# Human skull versus pelvic bone with marrow: protein differences (rows 1–305 of 1221)

Skull and pelvic bone, each with its marrow, were taken at autopsy and compared. The skull marrow connects to the dura through small channels, which may give it a distinct role in immunity near the brain. Donors differed in age and cause of death.

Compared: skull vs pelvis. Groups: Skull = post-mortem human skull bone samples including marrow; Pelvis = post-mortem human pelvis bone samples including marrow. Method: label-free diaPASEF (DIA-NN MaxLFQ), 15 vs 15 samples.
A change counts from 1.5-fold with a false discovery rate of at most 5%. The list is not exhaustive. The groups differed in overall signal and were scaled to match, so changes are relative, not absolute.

Of 5628 proteins tested, 639 were higher and 582 lower in “Skull” than in “Pelvis”.

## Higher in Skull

| gene | name | fold |
| --- | --- | --- |
| COL1A2 | Collagen alpha-2(I) chain | 53-fold |
| SPP1 | Osteopontin | 39-fold |
| COL3A1 | Collagen alpha-1(III) chain | 24-fold |
| COL1A1 | Collagen alpha-1(I) chain | 19-fold |
| APOA2 | Apolipoprotein A-II | 13-fold |
| BGN | Biglycan | 13-fold |
| DPT | Dermatopontin | 12-fold |
| CEP250 | Centrosome-associated protein CEP250 | 12-fold |
| OGN | Mimecan | 10-fold |
| ADAM8 | Disintegrin and metalloproteinase domain-containing protein 8 | 9.9-fold |
| PROC | Vitamin K-dependent protein C | 8.8-fold |
| CHAD | Chondroadherin | 8.3-fold |
| TAF1 | Transcription initiation factor TFIID subunit 1 | 7.6-fold |
| F2 | Prothrombin | 7.4-fold |
| SPP2 | Secreted phosphoprotein 24 | 6.9-fold |
| HTRA1 | Serine protease HTRA1 | 6.6-fold |
| CD5 | T-cell surface glycoprotein CD5 | 6.6-fold |
| OLFML3 | Olfactomedin-like protein 3 | 6.3-fold |
| CALD1 | Caldesmon | 6-fold |
| IGFBP1 | Insulin-like growth factor-binding protein 1 | 5.8-fold |
| LILRB2 | Leukocyte immunoglobulin-like receptor subfamily B member 2 | 5.6-fold |
| MICOS10 | MICOS complex subunit MIC10 | 5.3-fold |
| DCN | Decorin | 5.1-fold |
| AHSG | Alpha-2-HS-glycoprotein | 5-fold |
| SOST | Sclerostin | 5-fold |
| HOMER3 | Homer protein homolog 3 | 5-fold |
| PROZ | Vitamin K-dependent protein Z | 5-fold |
| MGP | Matrix Gla protein | 4.9-fold |
| GTF2IRD2 | General transcription factor II-I repeat domain-containing protein 2A | 4.8-fold |
| SERPINF1 | Pigment epithelium-derived factor | 4.8-fold |
| CHTF18 | Chromosome transmission fidelity protein 18 homolog | 4.8-fold |
| IGF2 | Insulin-like growth factor 2 | 4.7-fold |
| MFGE8 | Lactadherin | 4.7-fold |
| APOC1 | Apolipoprotein C-I | 4.6-fold |
| COL12A1 | Collagen alpha-1(XII) chain | 4.5-fold |
| PODXL | Podocalyxin | 4.5-fold |
| MMP2 | 72 kDa type IV collagenase | 4.5-fold |
| F10 | Coagulation factor X | 4.4-fold |
| YLPM1 | YLP motif-containing protein 1 | 4.3-fold |
| ALMS1 | Centrosome-associated protein ALMS1 | 4.3-fold |
| CLEC11A | C-type lectin domain family 11 member A | 4.3-fold |
| TNS2 | Tensin-2 | 4.2-fold |
| PLAT | Tissue-type plasminogen activator | 4.2-fold |
| DPYSL4 | Dihydropyrimidinase-related protein 4 | 4.1-fold |
| GNAO1 | Guanine nucleotide-binding protein G(o) subunit alpha | 4.1-fold |
| CLU | Clusterin | 4.1-fold |
| OMD | Osteomodulin | 4.1-fold |
| DSP | Desmoplakin | 4-fold |
| HSF1 | Heat shock factor protein 1 | 4-fold |
| ZSWIM9 | Uncharacterized protein ZSWIM9 | 4-fold |
| AEBP1 | Adipocyte enhancer-binding protein 1 | 3.9-fold |
| APOA1 | Apolipoprotein A-I | 3.8-fold |
| ATP1B1 | Sodium/potassium-transporting ATPase subunit beta-1 | 3.8-fold |
| PON3 | Serum paraoxonase/lactonase 3 | 3.7-fold |
| WDR87 | WD repeat-containing protein 87 | 3.7-fold |
| FRMD4B | FERM domain-containing protein 4B | 3.7-fold |
| VTN | Vitronectin | 3.7-fold |
| SAA4 | Serum amyloid A-4 protein | 3.7-fold |
| APOC3 | Apolipoprotein C-III | 3.7-fold |
| INCENP | Inner centromere protein | 3.7-fold |
| CKMT1A | Creatine kinase U-type, mitochondrial | 3.6-fold |
| TJP1 | Tight junction protein 1 | 3.6-fold |
| PPL | Periplakin | 3.6-fold |
| ADIRF | Adipogenesis regulatory factor | 3.5-fold |
| FAM98A | Protein FAM98A | 3.5-fold |
| IGFBP5 | Insulin-like growth factor-binding protein 5 | 3.5-fold |
| CAMK2A | Calcium/calmodulin-dependent protein kinase type II subunit alpha | 3.4-fold |
| APOA4 | Apolipoprotein A-IV | 3.4-fold |
| HAUS6 | HAUS augmin-like complex subunit 6 | 3.4-fold |
| ZC3H4 | Zinc finger CCCH domain-containing protein 4 | 3.4-fold |
| ADARB1 | Double-stranded RNA-specific editase 1 | 3.3-fold |
| C9 | Complement component C9 | 3.3-fold |
| ENAH | Protein enabled homolog | 3.3-fold |
| STARD3 | StAR-related lipid transfer protein 3 | 3.2-fold |
| MAP4 | Microtubule-associated protein 4 | 3.2-fold |
| NCAM1 | Neural cell adhesion molecule 1 | 3.2-fold |
| CDH5 | Cadherin-5 | 3.2-fold |
| DPY19L1 | Protein C-mannosyl-transferase DPY19L1 | 3.2-fold |
| CEP131 | Centrosomal protein of 131 kDa | 3.2-fold |
| PRR14L | Protein PRR14L | 3.2-fold |
| ATP5PF | ATP synthase peripheral stalk subunit F6, mitochondrial | 3.2-fold |
| GAS6 | Growth arrest-specific protein 6 | 3.2-fold |
| KNG1 | Kininogen-1 | 3.1-fold |
| RHOB | Rho-related GTP-binding protein RhoB | 3.1-fold |
| LMNA | Prelamin-A/C | 3.1-fold |
| LAMB2 | Laminin subunit beta-2 | 3.1-fold |
| PYM1 | Partner of Y14 and mago | 3.1-fold |
| CAVIN1 | Caveolae-associated protein 1 | 3.1-fold |
| NXNL1 | Nucleoredoxin-like protein 1 | 3-fold |
| CUTA | Protein CutA | 2.9-fold |
| APOE | Apolipoprotein E | 2.9-fold |
| CD9 | CD9 antigen | 2.9-fold |
| APOH | Beta-2-glycoprotein 1 | 2.9-fold |
| CWC22 | Pre-mRNA-splicing factor CWC22 homolog | 2.9-fold |
| IQGAP3 | Ras GTPase-activating-like protein IQGAP3 | 2.9-fold |
| TMEM131L | Transmembrane protein 131-like | 2.9-fold |
| SERPINA10 | Protein Z-dependent protease inhibitor | 2.9-fold |
| TAGLN | Transgelin | 2.9-fold |
| IGLV3-9/IGLV3-21 | Immunoglobulin lambda variable 3-9 | 2.9-fold |
| PLAUR | Urokinase plasminogen activator surface receptor | 2.9-fold |
| MTRF1 | Peptide chain release factor 1, mitochondrial | 2.9-fold |
| POLG | DNA polymerase subunit gamma-1 | 2.8-fold |
| LUM | Lumican | 2.8-fold |
| LAMC1 | Laminin subunit gamma-1 | 2.8-fold |
| SOD3 | Extracellular superoxide dismutase [Cu-Zn] | 2.8-fold |
| CYBRD1 | Plasma membrane ascorbate-dependent reductase CYBRD1 | 2.8-fold |
| ENO2 | Gamma-enolase | 2.8-fold |
| PENK | Proenkephalin-A | 2.8-fold |
| ITPRIP | Inositol 1,4,5-trisphosphate receptor-interacting protein | 2.8-fold |
| STXBP1 | Syntaxin-binding protein 1 | 2.7-fold |
| RAD23A | UV excision repair protein RAD23 homolog A | 2.7-fold |
| CAMSAP3 | Calmodulin-regulated spectrin-associated protein 3 | 2.7-fold |
| SORBS2 | Sorbin and SH3 domain-containing protein 2 | 2.7-fold |
| TPM2 | Tropomyosin beta chain | 2.7-fold |
| TMCC3 | Transmembrane and coiled-coil domain protein 3 | 2.7-fold |
| KRT20 | Keratin, type I cytoskeletal 20 | 2.7-fold |
| ZFYVE26 | Zinc finger FYVE domain-containing protein 26 | 2.7-fold |
| SYNPO2 | Synaptopodin-2 | 2.7-fold |
| RAD23B | UV excision repair protein RAD23 homolog B | 2.7-fold |
| AHNAK | Neuroblast differentiation-associated protein AHNAK | 2.7-fold |
| COX5B | Cytochrome c oxidase subunit 5B, mitochondrial | 2.6-fold |
| IGLV3-19 | Immunoglobulin lambda variable 3-19 | 2.6-fold |
| RALA | Ras-related protein Ral-A | 2.6-fold |
| BLTP2 | Bridge-like lipid transfer protein family member 2 | 2.6-fold |
| LXN | Latexin | 2.6-fold |
| CKB | Creatine kinase B-type | 2.6-fold |
| BUB1B | Mitotic checkpoint serine/threonine-protein kinase BUB1 beta | 2.6-fold |
| POLE | DNA polymerase epsilon catalytic subunit A | 2.6-fold |
| MAP1B | Microtubule-associated protein 1B | 2.6-fold |
| DPYSL3 | Dihydropyrimidinase-related protein 3 | 2.6-fold |
| IGHV3-30/IGHV3-30-5 | Immunoglobulin heavy variable 3-30 | 2.6-fold |
| PTMS | Parathymosin | 2.6-fold |
| POLR2M | DNA-directed RNA polymerase II subunit GRINL1A | 2.6-fold |
| SLC27A1 | Long-chain fatty acid transport protein 1 | 2.5-fold |
| SCIN | Scinderin | 2.5-fold |
| VMA12 | Vacuolar ATPase assembly protein VMA12 | 2.5-fold |
| SEPSECS | O-phosphoseryl-tRNA(Sec) selenium transferase | 2.5-fold |
| MAN1B1 | Endoplasmic reticulum mannosyl-oligosaccharide 1,2-alpha-mannosidase | 2.5-fold |
| EFEMP1 | EGF-containing fibulin-like extracellular matrix protein 1 | 2.5-fold |
| KDM2A | Lysine-specific demethylase 2A | 2.5-fold |
| IGHV1-2 | Immunoglobulin heavy variable 1-2 | 2.5-fold |
| S100A13 | Protein S100-A13 | 2.5-fold |
| KIF21A | Kinesin-like protein KIF21A | 2.5-fold |
| TUBA1A | Tubulin alpha-1A chain | 2.5-fold |
| TCEAL3 | Transcription elongation factor A protein-like 3 | 2.5-fold |

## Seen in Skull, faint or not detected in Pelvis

| gene name | name | replicates detected |
| --- | --- | --- |
| DMP1 | Dentin matrix acidic phosphoprotein 1 | 15/15 |
| COCH | Cochlin | 13/15 |
| COL21A1 | Collagen alpha-1(XXI) chain | 13/15 |
| COL11A2 | Collagen alpha-2(XI) chain | 12/15 |
| NEFL | Neurofilament light polypeptide | 12/15 |
| IGSF8 | Immunoglobulin superfamily member 8 | 12/15 |
| SH3PXD2B | SH3 and PX domain-containing protein 2B | 13/15 |
| NPTX2 | Neuronal pentraxin-2 | 12/15 |
| CRABP1 | Cellular retinoic acid-binding protein 1 | 12/15 |
| MXRA7 | Matrix-remodeling-associated protein 7 | 13/15 |
| CHGA | Chromogranin-A | 15/15 |

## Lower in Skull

| gene | protein name | fold |
| --- | --- | --- |
| SPOUT1 | 28S rRNA (uridine-N(3))-methyltransferase | 8-fold |
| PRTN3 | Myeloblastin | 6.7-fold |
| SMDT1 | Essential MCU regulator, mitochondrial | 6.3-fold |
| AKR1E2 | 1,5-anhydro-D-fructose reductase | 5.8-fold |
| AZU1 | Azurocidin | 5.5-fold |
| KBTBD4 | Kelch repeat and BTB domain-containing protein 4 | 5.5-fold |
| RNASE3 | Eosinophil cationic protein | 4.9-fold |
| CEP192 | Centrosomal protein of 192 kDa | 4.8-fold |
| CDK17 | Cyclin-dependent kinase 17 | 4.7-fold |
| AKAP9 | A-kinase anchor protein 9 | 4.4-fold |
| PGLYRP1 | Peptidoglycan recognition protein 1 | 4.2-fold |
| BNIP2 | BCL2/adenovirus E1B 19 kDa protein-interacting protein 2 | 4.2-fold |
| ELANE | Neutrophil elastase | 4-fold |
| MB | Myoglobin | 3.9-fold |
| RPL21 | Large ribosomal subunit protein eL21 | 3.8-fold |
| TMEM102 | Transmembrane protein 102 | 3.8-fold |
| NUB1 | NEDD8 ultimate buster 1 | 3.7-fold |
| PRKAB1 | 5'-AMP-activated protein kinase subunit beta-1 | 3.6-fold |
| RPL27 | Large ribosomal subunit protein eL27 | 3.6-fold |
| SMARCAD1 | SWI/SNF-related matrix-associated actin-dependent regulator of chromatin subfamily A containing DEAD/H box 1 | 3.5-fold |
| DDX60L | Probable ATP-dependent RNA helicase DDX60-like | 3.3-fold |
| PRG2 | Bone marrow proteoglycan | 3.2-fold |
| RPL8 | Large ribosomal subunit protein uL2 | 3.2-fold |
| B2M | Beta-2-microglobulin | 3.1-fold |
| GRN | Progranulin | 3.1-fold |
| FYB1 | FYN-binding protein 1 | 3.1-fold |
| RPL32 | Large ribosomal subunit protein eL32 | 3-fold |
| SNX33 | Sorting nexin-33 | 3-fold |
| RTN3 | Reticulon-3 | 3-fold |
| RPS27A | Ubiquitin-ribosomal protein eS31 fusion protein | 3-fold |
| H2AC20/H2AC18 | Histone H2A type 2-C | 3-fold |
| SLBP | Histone RNA hairpin-binding protein | 2.9-fold |
| MSLN | Mesothelin | 2.9-fold |
| CA3 | Carbonic anhydrase 3 | 2.8-fold |
| TRAM1 | Translocating chain-associated membrane protein 1 | 2.8-fold |
| RING1 | E3 ubiquitin-protein ligase RING1 | 2.8-fold |
| TRAPPC1 | Trafficking protein particle complex subunit 1 | 2.8-fold |
| FTH1 | Ferritin heavy chain | 2.8-fold |
| RPL15 | Large ribosomal subunit protein eL15 | 2.8-fold |
| RPS4Y1/RPS4X | Small ribosomal subunit protein eS4, Y isoform 1 | 2.8-fold |
| GNL2 | Nucleolar GTP-binding protein 2 | 2.8-fold |
| CEACAM6 | Cell adhesion molecule CEACAM6 | 2.7-fold |
| NACC1 | Nucleus accumbens-associated protein 1 | 2.7-fold |
| H2AZ1/H2AZ2 | Histone H2A.Z | 2.7-fold |
| HMGB2 | High mobility group protein B2 | 2.7-fold |
| ATL2 | Atlastin-2 | 2.7-fold |
| ABCA7 | Phospholipid-transporting ATPase ABCA7 | 2.7-fold |
| RHOA | Transforming protein RhoA | 2.6-fold |
| EFR3A | Protein EFR3 homolog A | 2.6-fold |
| RPL28 | Large ribosomal subunit protein eL28 | 2.6-fold |
| LDHAL6B | L-lactate dehydrogenase A-like 6B | 2.6-fold |
| H1-5 | Histone H1.5 | 2.6-fold |
| RPE | Ribulose-phosphate 3-epimerase | 2.6-fold |
| NUDT19 | Acyl-coenzyme A diphosphatase NUDT19 | 2.6-fold |
| SPCS2 | Signal peptidase complex subunit 2 | 2.6-fold |
| RPS23 | Small ribosomal subunit protein uS12 | 2.6-fold |
| PSMB8 | Proteasome subunit beta type-8 | 2.6-fold |
| MRPS34 | Small ribosomal subunit protein mS34 | 2.6-fold |
| HMGB1 | High mobility group protein B1 | 2.5-fold |
| UBQLN1 | Ubiquilin-1 | 2.5-fold |
| ISG15 | Ubiquitin-like protein ISG15 | 2.5-fold |
| NEURL4 | Neuralized-like protein 4 | 2.5-fold |
| TXN2 | Thioredoxin, mitochondrial | 2.5-fold |
| RPS20 | Small ribosomal subunit protein uS10 | 2.5-fold |
| EXOSC3 | Exosome complex component RRP40 | 2.5-fold |
| UNC93B1 | Protein unc-93 homolog B1 | 2.5-fold |
| S100A9 | Protein S100-A9 | 2.5-fold |
| LGALS9B/LGALS9C | Galectin-9B | 2.5-fold |
| NCBP1 | Nuclear cap-binding protein subunit 1 | 2.5-fold |
| CEP135 | Centrosomal protein of 135 kDa | 2.5-fold |
| EIF3M | Eukaryotic translation initiation factor 3 subunit M | 2.5-fold |
| PEX11B | Peroxisomal membrane protein 11B | 2.5-fold |
| RPS14 | Small ribosomal subunit protein uS11 | 2.5-fold |
| CASP4 | Caspase-4 | 2.5-fold |
| ARPC5 | Actin-related protein 2/3 complex subunit 5 | 2.5-fold |
| BPI | Bactericidal permeability-increasing protein | 2.4-fold |
| ARHGDIB | Rho GDP-dissociation inhibitor 2 | 2.4-fold |
| MRPS14 | Small ribosomal subunit protein uS14m | 2.4-fold |
| KAT7 | Histone acetyltransferase KAT7 | 2.4-fold |
| ABLIM1 | Actin-binding LIM protein 1 | 2.4-fold |
| DCAF1 | DDB1- and CUL4-associated factor 1 | 2.4-fold |
| MTMR12 | Myotubularin-related protein 12 | 2.4-fold |
| TAF15 | TATA-binding protein-associated factor 2N | 2.4-fold |
| MYADM | Myeloid-associated differentiation marker | 2.4-fold |
| JAK3 | Tyrosine-protein kinase JAK3 | 2.4-fold |
| EPX | Eosinophil peroxidase | 2.4-fold |
| BCAP29 | B-cell receptor-associated protein 29 | 2.4-fold |
| ARRDC1 | Arrestin domain-containing protein 1 | 2.4-fold |
| UBE2Q1 | Ubiquitin-conjugating enzyme E2 Q1 | 2.4-fold |
| TMCO1 | Calcium load-activated calcium channel | 2.4-fold |
| MT-ND2 | NADH-ubiquinone oxidoreductase chain 2 | 2.3-fold |
| IRF4 | Interferon regulatory factor 4 | 2.3-fold |
| COMMD7 | COMM domain-containing protein 7 | 2.3-fold |
| CAMP | Cathelicidin antimicrobial peptide | 2.3-fold |
| TERF2 | Telomeric repeat-binding factor 2 | 2.3-fold |
| DNAAF5 | Dynein axonemal assembly factor 5 | 2.3-fold |
| BCL2L11 | Bcl-2-like protein 11 | 2.3-fold |
| FAM162A | Protein FAM162A | 2.3-fold |
| PDCD11 | Protein RRP5 homolog | 2.3-fold |
| AP5Z1 | AP-5 complex subunit zeta-1 | 2.3-fold |
| AIMP2 | Aminoacyl tRNA synthase complex-interacting multifunctional protein 2 | 2.3-fold |
| CARD6 | Caspase recruitment domain-containing protein 6 | 2.3-fold |
| NECAB1 | N-terminal EF-hand calcium-binding protein 1 | 2.3-fold |
| RMND1 | Required for meiotic nuclear division protein 1 homolog | 2.3-fold |
| VKORC1L1 | Vitamin K epoxide reductase complex subunit 1-like protein 1 | 2.3-fold |
| CD177 | CD177 antigen | 2.3-fold |
| ALYREF | THO complex subunit 4 | 2.3-fold |
| MRPS17 | Small ribosomal subunit protein uS17m | 2.2-fold |
| KIF16B | Kinesin-like protein KIF16B | 2.2-fold |
| RPF2 | Ribosome production factor 2 homolog | 2.2-fold |
| PRKD1 | Serine/threonine-protein kinase D1 | 2.2-fold |
| AKT2 | RAC-beta serine/threonine-protein kinase | 2.2-fold |
| RPS12 | Small ribosomal subunit protein eS12 | 2.2-fold |
| ALOX5AP | Arachidonate 5-lipoxygenase-activating protein | 2.2-fold |
| S100A8 | Protein S100-A8 | 2.2-fold |
| BRD1 | Bromodomain-containing protein 1 | 2.2-fold |
| RAC2/RAC1 | Ras-related C3 botulinum toxin substrate 2 | 2.2-fold |
| CELF2 | CUGBP Elav-like family member 2 | 2.2-fold |
| AGFG2 | Arf-GAP domain and FG repeat-containing protein 2 | 2.2-fold |
| ALDH1A3 | Retinaldehyde dehydrogenase 3 | 2.2-fold |
| SEL1L | Protein sel-1 homolog 1 | 2.2-fold |
| TPRKB | EKC/KEOPS complex subunit TPRKB | 2.2-fold |
| H2BC5 | Histone H2B type 1-D | 2.2-fold |
| MYO1G | Unconventional myosin-Ig | 2.2-fold |
| SLC4A1AP | Kanadaptin | 2.2-fold |
| MAST3 | Microtubule-associated serine/threonine-protein kinase 3 | 2.2-fold |
| DUSP23 | Dual specificity protein phosphatase 23 | 2.2-fold |
| CLK2 | Dual specificity protein kinase CLK2 | 2.2-fold |
| ZCCHC3 | Zinc finger CCHC domain-containing protein 3 | 2.1-fold |
| WDR43 | WD repeat-containing protein 43 | 2.1-fold |
| PDCL3 | Phosducin-like protein 3 | 2.1-fold |
| RPL17 | Large ribosomal subunit protein uL22 | 2.1-fold |
| RPL6 | Large ribosomal subunit protein eL6 | 2.1-fold |
| SNRPB/SNRPN | Small nuclear ribonucleoprotein-associated proteins B and B' | 2.1-fold |
| BST1 | ADP-ribosyl cyclase/cyclic ADP-ribose hydrolase 2 | 2.1-fold |
| SYTL4 | Synaptotagmin-like protein 4 | 2.1-fold |
| RPL14 | Large ribosomal subunit protein eL14 | 2.1-fold |
| TOE1 | Target of EGR1 protein 1 | 2.1-fold |
| GRB2 | Growth factor receptor-bound protein 2 | 2.1-fold |
| PRKACB | cAMP-dependent protein kinase catalytic subunit beta | 2.1-fold |
| DHX16 | Pre-mRNA-splicing factor ATP-dependent RNA helicase DHX16 | 2.1-fold |
| LACTB2 | Endoribonuclease LACTB2 | 2.1-fold |
| SRSF3 | Serine/arginine-rich splicing factor 3 | 2.1-fold |
| SUMO1P1 | Small ubiquitin-related modifier 5 | 2.1-fold |

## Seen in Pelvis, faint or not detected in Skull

| gene name | name | replicates detected |
| --- | --- | --- |
| CD68 | Macrosialin | 14/15 |
| ZNF451 | E3 SUMO-protein ligase ZNF451 | 12/15 |
| PARP8 | Protein mono-ADP-ribosyltransferase PARP8 | 13/15 |
| ANKLE1 | Ankyrin repeat and LEM domain-containing protein 1 | 12/15 |
| NOL6 | Nucleolar protein 6 | 12/15 |

The skull is richer in bone matrix proteins (type I, III and XI collagens, osteopontin, biglycan, dermatopontin, matrix Gla protein, DMP1, sclerostin) and poorer in neutrophil and eosinophil granule proteins such as myeloblastin, azurocidin, neutrophil elastase and eosinophil cationic protein. Much of this likely reflects a higher proportion of mineralized bone and a lower proportion of active marrow in skull pieces. Neuronal proteins detected only in skull (neurofilament light, neuronal pentraxin-2, chromogranin-A) may come from adherent neural or meningeal tissue.